== dht D-hydantoinase/dihydropyrimidinase, Pseudomonas aeruginosa [Q9I676] ==

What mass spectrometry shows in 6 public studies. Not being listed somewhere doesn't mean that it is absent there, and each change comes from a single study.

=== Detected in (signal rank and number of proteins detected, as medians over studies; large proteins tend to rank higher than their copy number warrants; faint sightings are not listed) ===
pellicle biofilm [#1100 of 1800 (1 study)]
cultured cells [#1800 of 3500 (4 studies, 870 to 2500)]
cultured cells (Pseudomonas aeruginosa with Pseudomonas phage WCHPA-P1) [#2400 of 3400 (1 study)]

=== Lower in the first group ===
oxaborole-resistant mutant 5 vs wild type — Pseudomonas aeruginosa cultured in LB medium to early stationary phase — 2.2x (n=4)
oxaborole-resistant mutant 7 vs wild type — Pseudomonas aeruginosa cultured in LB medium to early stationary phase — 2.1x (n=4)
oxaborole-resistant mutant 10 vs wild type — Pseudomonas aeruginosa cultured in LB medium to early stationary phase — 2.7x (n=4)
oxaborole-resistant mutant 11 vs wild type — Pseudomonas aeruginosa cultured in LB medium to early stationary phase — 5.1x (n=4)
nutrient-replete growth vs 48 h nitrogen starvation — Pseudomonas aeruginosa UCBPP-PA14 cells in MOPS minimal medium — 13x (n=4)